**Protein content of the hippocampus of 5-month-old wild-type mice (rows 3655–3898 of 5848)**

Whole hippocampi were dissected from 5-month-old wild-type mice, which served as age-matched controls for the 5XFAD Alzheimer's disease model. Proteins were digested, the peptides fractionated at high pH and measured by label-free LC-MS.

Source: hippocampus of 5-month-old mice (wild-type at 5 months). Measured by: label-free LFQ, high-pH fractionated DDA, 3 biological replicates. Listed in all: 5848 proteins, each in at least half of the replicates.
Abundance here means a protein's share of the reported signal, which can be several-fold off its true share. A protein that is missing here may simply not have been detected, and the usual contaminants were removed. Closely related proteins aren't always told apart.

Gene	Description	Abundance (ppm)
Tenm3	Teneurin-3	7.3
Tmem132a	Transmembrane protein 132A	7.3
Trhde	Thyrotropin-releasing hormone-degrading ectoenzyme	7.3
Snapin	SNARE-associated protein Snapin	7.3
Pros1	Vitamin K-dependent protein S	7.3
Chmp1a	Charged multivesicular body protein 1a	7.3
Mmaa	Methylmalonic aciduria type A homolog, mitochondrial	7.3
Celf4	CUGBP Elav-like family member 4	7.3
Nhlrc2	NHL repeat-containing protein 2	7.3
Cntn4	Contactin-4	7.3
Nfix	Nuclear factor 1 X-type	7.3
Tbcc	Tubulin-specific chaperone C	7.3
Pcdh7	Cadherin domain-containing protein	7.3
Fam81a	Protein FAM81A	7.3
Gcsh	Glycine cleavage system H protein, mitochondrial	7.3
Zmpste24	CAAX prenyl protease 1 homolog	7.3
Pfdn4	Prefoldin subunit 4	7.3
Rgs20	Regulator of G-protein signaling 20	7.2
As3mt	Arsenite methyltransferase	7.2
Smcr8	Guanine nucleotide exchange protein SMCR8	7.2
Fads2	Acyl-CoA 6-desaturase	7.2
Tusc2	Tumor suppressor candidate 2	7.2
Snf8	Vacuolar-sorting protein SNF8	7.2
Abcd1	ATP-binding cassette sub-family D member 1	7.2
Kcnj6	G protein-activated inward rectifier potassium channel 2	7.2
Tns3	Tensin-3	7.2
Raph1	Ras association (RalGDS/AF-6) and pleckstrin homology domains 1	7.2
Pmm2	Phosphomannomutase 2	7.2
Rps6ka5	Ribosomal protein S6 kinase alpha-5	7.2
Ccdc91	Coiled-coil domain-containing protein 91	7.2
Spock2	Testican-2	7.2
Usp8	Ubiquitin carboxyl-terminal hydrolase 8	7.2
Mrps25	Small ribosomal subunit protein mS25	7.2
Rabif	Guanine nucleotide exchange factor MSS4	7.2
Slc12a9	Solute carrier family 12 member 9	7.2
Ppip5k1	Inositol hexakisphosphate and diphosphoinositol-pentakisphosphate kinase 1	7.2
Flrt2	Leucine-rich repeat transmembrane protein FLRT2	7.1
Dhcr7	7-dehydrocholesterol reductase	7.1
2410002F23Rik	RIKEN cDNA 2410002F23 gene	7.1
Fibcd1	Fibrinogen C domain-containing protein 1	7.1
Rps6ka1	Ribosomal protein S6 kinase alpha-1	7.1
Dtymk	Thymidylate kinase	7.1
Arpc1b	Actin-related protein 2/3 complex subunit 1B	7.1
Mrpl19	Large ribosomal subunit protein bL19m	7.1
Lman2l	VIP36-like protein	7.1
Sltm	SAFB-like transcription modulator	7.1
Rcn1	Reticulocalbin-1	7.1
Vtn	Vitronectin	7.1
Pacs2	Phosphofurin acidic cluster sorting protein 2	7
Poldip3	Polymerase delta-interacting protein 3	7
Map4k3	Mitogen-activated protein kinase kinase kinase kinase 3	7
Mapk8	Mitogen-activated protein kinase 8	7
Dnah6	Dynein, axonemal, heavy chain 6	7
Suox	Sulfite oxidase, mitochondrial	7
Stau1	Double-stranded RNA-binding protein Staufen homolog 1	7
Vps41	Vacuolar protein sorting-associated protein 41 homolog	7
Pigt	GPI-anchor transamidase component PIGT	7
Abhd3	Phospholipase ABHD3	7
Ppif	Peptidyl-prolyl cis-trans isomerase F, mitochondrial	7
Dtx3	Probable E3 ubiquitin-protein ligase DTX3	7
Micos10	MICOS complex subunit Mic10	7
Cdk5rap3	CDK5 regulatory subunit-associated protein 3	7
Naa30	N-alpha-acetyltransferase 30	6.9
Cars2	Probable cysteine--tRNA ligase, mitochondrial	6.9
Ccnb1	G2/mitotic-specific cyclin-B1	6.9
Nup210	Nuclear pore membrane glycoprotein 210	6.9
Ppox	Protoporphyrinogen oxidase	6.9
Nt5c3b	7-methylguanosine phosphate-specific 5'-nucleotidase	6.9
Jpt1	Jupiter microtubule associated homolog 1	6.9
Dpy19l1	Protein C-mannosyl-transferase DPY19L1	6.9
Sdc4	Syndecan-4	6.9
Tiam1	Rho guanine nucleotide exchange factor TIAM1	6.9
Slc7a11	Cystine/glutamate transporter	6.9
Sestd1	SEC14 domain and spectrin repeat-containing protein 1	6.9
Mrpl23	Large ribosomal subunit protein uL23m	6.9
Camlg	Guided entry of tail-anchored proteins factor CAMLG	6.8
Memo1	Protein MEMO1	6.8
Unc5c	Netrin receptor UNC5C	6.8
Vma22	Vacuolar ATPase assembly protein VMA22	6.8
Znrd2	Protein ZNRD2	6.8
Gabarapl1	Gamma-aminobutyric acid receptor-associated protein-like 1	6.8
Ptprj	Receptor-type tyrosine-protein phosphatase eta	6.8
Iscu	Iron-sulfur cluster assembly enzyme ISCU	6.8
Spryd4	SPRY domain-containing protein 4	6.8
Srrm1	Serine/arginine repetitive matrix protein 1	6.8
Arl2	ADP-ribosylation factor-like protein 2	6.8
Ubxn4	UBX domain-containing protein 4	6.8
Mrps5	Small ribosomal subunit protein uS5m	6.8
Timm8b	Mitochondrial import inner membrane translocase subunit Tim8 B	6.8
Ppp1r16b	Protein phosphatase 1 regulatory inhibitor subunit 16B	6.8
Mbd3	Methyl-CpG-binding domain protein 3	6.8
Pnkp	Bifunctional polynucleotide phosphatase/kinase	6.8
Cbx5	Chromobox protein homolog 5	6.8
Nt5c3a	Cytosolic 5'-nucleotidase 3A	6.8
Ubqln4	Ubiquilin-4	6.8
Ube2g1	Ubiquitin-conjugating enzyme E2 G1	6.8
Dnajc16	DnaJ homolog subfamily C member 16	6.7
Srp14	Signal recognition particle 14 kDa protein	6.7
Cd34	Hematopoietic progenitor cell antigen CD34	6.7
Strbp	Spermatid perinuclear RNA-binding protein	6.7
Akt1s1	Proline-rich AKT1 substrate 1	6.7
Shoc2	Leucine-rich repeat protein SHOC-2	6.7
Atp6v0a2	V-type proton ATPase 116 kDa subunit a 2	6.7
Slc25a14	Brain mitochondrial carrier protein 1	6.7
Rwdd1	RWD domain-containing protein 1	6.7
Chmp3	Charged multivesicular body protein 3	6.7
Ddrgk1	DDRGK domain-containing protein 1	6.7
Lamtor2	Ragulator complex protein LAMTOR2	6.7
Ctsa	Lysosomal protective protein	6.7
Nrp2	Neuropilin-2	6.6
Pex5	Peroxisomal targeting signal 1 receptor	6.6
Snrpc	U1 small nuclear ribonucleoprotein C	6.6
Ptdss1	Phosphatidylserine synthase 1	6.6
Snap23	Synaptosomal-associated protein 23	6.6
Disp2	Protein dispatched homolog 2	6.6
Cd38	ADP-ribosyl cyclase/cyclic ADP-ribose hydrolase 1	6.6
Ccdc124	Coiled-coil domain-containing protein 124	6.6
Matn4	Matrilin-4	6.6
Tbce	Tubulin-specific chaperone E	6.6
Arhgap31	Rho GTPase-activating protein 31	6.6
Timmdc1	Complex I assembly factor TIMMDC1, mitochondrial	6.6
Ube2q1	Ubiquitin-conjugating enzyme E2 Q1	6.6
Unc5a	Netrin receptor UNC5A	6.6
Pde4a	3',5'-cyclic-AMP phosphodiesterase 4A	6.6
Mrpl1	Large ribosomal subunit protein uL1m	6.6
Eif4e2	Eukaryotic translation initiation factor 4E type 2	6.6
Upf2	Regulator of nonsense transcripts 2	6.6
Pisd	Phosphatidylserine decarboxylase proenzyme, mitochondrial	6.6
Kndc1	Kinase non-catalytic C-lobe domain-containing protein 1	6.6
Ppp1r11	E3 ubiquitin-protein ligase PPP1R11	6.6
Ace	Angiotensin-converting enzyme	6.6
Stat1	Signal transducer and activator of transcription 1	6.6
Dnajb5	DnaJ homolog subfamily B member 5	6.6
Lsm14a	Protein LSM14 homolog A	6.6
Mrpl10	Large ribosomal subunit protein uL10m	6.5
Nlrx1	NLR family member X1	6.5
Nat8l	N-acetylaspartate synthetase	6.5
Anapc4	Anaphase-promoting complex subunit 4	6.5
Sgsm2	Small G protein signaling modulator 2	6.5
Scrib	Protein scribble homolog	6.5
Peak1	Inactive tyrosine-protein kinase PEAK1	6.5
Ciao2b	Cytosolic iron-sulfur assembly component 2B	6.5
Ctnnbl1	Beta-catenin-like protein 1	6.5
Nudt16	U8 snoRNA-decapping enzyme	6.5
Ano10	Anoctamin-10	6.5
Ppat	Amidophosphoribosyltransferase	6.5
Kcnd3	A-type voltage-gated potassium channel KCND3	6.5
Yjefn3	YjeF N-terminal domain-containing protein 3	6.5
Nup35	Nucleoporin NUP35	6.5
Ier3ip1	Immediate early response 3-interacting protein 1	6.4
Txndc12	Thioredoxin domain-containing protein 12	6.4
Rnf123	E3 ubiquitin-protein ligase RNF123	6.4
Phkg2	Phosphorylase b kinase gamma catalytic chain, liver/testis isoform	6.4
Usp31	Ubiquitin carboxyl-terminal hydrolase	6.4
Spast	Spastin	6.4
Eif6	Eukaryotic translation initiation factor 6	6.4
Snx19	Sorting nexin-19	6.4
Fam91a1	Protein FAM91A1	6.4
Cyth3	Cytohesin-3	6.4
Sec11c	Signal peptidase complex catalytic subunit SEC11C	6.4
Rusc1	AP-4 complex accessory subunit RUSC1	6.4
Snx17	Sorting nexin-17	6.4
Fbxl15	F-box/LRR-repeat protein 15	6.4
Sephs2	Selenide, water dikinase 2	6.4
Hnrnph3	Heterogeneous nuclear ribonucleoprotein H3	6.4
Synj2bp	Synaptojanin-2-binding protein	6.4
Rad23a	UV excision repair protein RAD23 homolog A	6.4
Gabra2	Gamma-aminobutyric acid receptor subunit alpha-2	6.4
Kctd21	BTB/POZ domain-containing protein KCTD21	6.4
Aktip	AKT-interacting protein	6.4
Usp11	Ubiquitin carboxyl-terminal hydrolase 11	6.3
Tnfaip8l3	Tumor necrosis factor alpha-induced protein 8-like protein 3	6.3
Mindy1	Ubiquitin carboxyl-terminal hydrolase MINDY-1	6.3
Prkab2	5'-AMP-activated protein kinase subunit beta-2	6.3
Lsm4	U6 snRNA-associated Sm-like protein LSm4	6.3
P4ha1	Prolyl 4-hydroxylase subunit alpha-1	6.3
Ophn1	Oligophrenin-1	6.3
Dact3	Dapper homolog 3	6.3
Ndufaf3	NADH dehydrogenase [ubiquinone] 1 alpha subcomplex assembly factor 3	6.3
Cisd3	CDGSH iron-sulfur domain-containing protein 3, mitochondrial	6.3
Rimoc1	RAB7A-interacting MON1-CCZ1 complex subunit 1	6.3
Washc1	WASH complex subunit 1	6.3
Mgrn1	E3 ubiquitin-protein ligase MGRN1	6.3
Edil3	EGF-like repeat and discoidin I-like domain-containing protein 3	6.3
Lars2	Probable leucine--tRNA ligase, mitochondrial	6.3
Cfap418	Cilia- and flagella-associated protein 418	6.3
Tor1a	Torsin-1A	6.3
Mfsd6	Major facilitator superfamily domain-containing protein 6	6.2
Vwa1	von Willebrand factor A domain-containing protein 1	6.2
Tpm2	Tropomyosin 2, beta	6.2
Bltp1	Bridge-like lipid transfer protein family member 1	6.2
Ccm2	Cerebral cavernous malformations protein 2 homolog	6.2
Adcy3	Adenylate cyclase type 3	6.2
Arsa	Arylsulfatase A	6.2
Retreg2	Reticulophagy regulator 2	6.2
Parva	Alpha-parvin	6.2
Mia2	Melanoma inhibitory activity protein 2	6.2
Speg	Striated muscle-specific serine/threonine-protein kinase	6.2
Cers1	Ceramide synthase 1	6.2
Ankrd17	Ankyrin repeat domain-containing protein 17	6.2
Vps37b	Vacuolar protein sorting-associated protein 37B	6.2
Bmerb1	bMERB domain-containing protein 1	6.1
Wdr91	WD repeat-containing protein 91	6.1
Kif5a	Kinesin heavy chain isoform 5A	6.1
Tf	Serotransferrin	6.1
Map3k4	Mitogen-activated protein kinase kinase kinase 4	6.1
Plekha1	Pleckstrin homology domain-containing family A member 1	6.1
Mtrex	Exosome RNA helicase MTR4	6.1
Cyp51a1	Lanosterol 14-alpha demethylase	6.1
Cdc16	Cell division cycle protein 16 homolog	6.1
Rabgap1l	Rab GTPase-activating protein 1-like	6.1
Cdc42ep1	Cdc42 effector protein 1	6.1
Mpdz	Multiple PDZ domain protein	6.1
Clip3	CAP-Gly domain-containing linker protein 3	6.1
Sec16a	Protein transport protein Sec16A	6.1
Anapc1	Anaphase-promoting complex subunit 1	6.1
Gar1	H/ACA ribonucleoprotein complex subunit 1	6.1
Snrk	SNF-related serine/threonine-protein kinase	6.1
Slc39a6	Zinc transporter ZIP6	6.1
Chmp1b1	Charged multivesicular body protein 1B1	6.1
Jph1	Junctophilin-1	6.1
Rprd1a	Regulation of nuclear pre-mRNA domain-containing protein 1A	6.1
Lsm2	U6 snRNA-associated Sm-like protein LSm2	6.1
Polr2e	DNA-directed RNA polymerases I, II, and III subunit RPABC1	6.1
Smarcb1	SWI/SNF-related matrix-associated actin-dependent regulator of chromatin subfamily B member 1	6.1
Hs1bp3	HCLS1-binding protein 3	6
Prpf40a	Pre-mRNA-processing factor 40 homolog A	6
Psmf1	Proteasome inhibitor PI31 subunit	6
Nat14	Probable N-acetyltransferase 14	6
Rpl39	Large ribosomal subunit protein eL39	6
Snx16	Sorting nexin-16	6
Gdpgp1	GDP-D-glucose phosphorylase 1	6
Mov10	Putative helicase MOV-10	6
Bad	Bcl2-associated agonist of cell death	6
Tgfbrap1	Transforming growth factor-beta receptor-associated protein 1	6
Ppp1r12b	Protein phosphatase 1 regulatory subunit 12B	6
Abcb9	ABC-type oligopeptide transporter ABCB9	6
Stk38l	Serine/threonine-protein kinase 38-like	6
Usp39	Ubiquitin carboxyl-terminal hydrolase 39	5.9
Nova1	RNA-binding protein Nova-1	5.9
Rtn4rl2	Reticulon-4 receptor-like 2	5.9
Mrps2	Small ribosomal subunit protein uS2m	5.9
Cacnb2	Voltage-dependent L-type calcium channel subunit beta-2	5.9
Atg16l1	Autophagy-related protein 16-1	5.9